**CNS1 – Hsp70/Hsp90 co-chaperone CNS1 in Saccharomyces cerevisiae [P33313]**

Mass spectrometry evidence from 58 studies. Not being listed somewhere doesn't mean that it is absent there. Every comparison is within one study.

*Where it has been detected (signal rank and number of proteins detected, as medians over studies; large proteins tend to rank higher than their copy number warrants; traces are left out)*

cultured cells: #1200 of 3500 (57 studies, middle half 900 to 1600)

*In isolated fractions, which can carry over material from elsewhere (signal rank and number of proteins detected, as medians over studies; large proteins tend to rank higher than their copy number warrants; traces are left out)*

cultured cells, cytosol: #750 of 2600 (1 study)

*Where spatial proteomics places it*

cytosol: yeast cells

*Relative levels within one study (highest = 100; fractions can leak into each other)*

fractions of cultured cells: whole 100, crude membranes 60, ER membranes, Rtn1 immunoisolation 13, carbonate-washed membranes 12
fractions of cultured cells: cytosol 100, 24,000 g pellet 28, 12,000 g pellet 26, 3,000 g pellet 25, down to 1,000 g pellet 18

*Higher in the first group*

2 h recovery vs YPE growth, wild type [Saccharomyces cerevisiae cells]: 1.7-fold (n=3)
desiccated and rehydrated soluble fraction vs total lysate [clarified lysate of Saccharomyces cerevisiae BY4742 cells from log-phase culture]: 1.7-fold (n=3)

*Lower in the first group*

ethanol vs glucose as carbon source, wild type [Saccharomyces cerevisiae cells]: 1.5-fold (n=4)

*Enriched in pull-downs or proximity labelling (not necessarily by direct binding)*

GFP-Sgt1 pull-down vs GFP alone, after heat shock at 42 °C for 30 min [anti-GFP pull-downs from Saccharomyces cerevisiae cells expressing GFP or GFP-Sgt1]: 4.4-fold (n=4)

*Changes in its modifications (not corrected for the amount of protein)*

S3 phosphorylation (P33313): rapamycin for 1 h vs untreated, in npr1 deletion cells [Saccharomyces cerevisiae cells grown in synthetic dextrose complete medium]: 2.1-fold lower (n=3)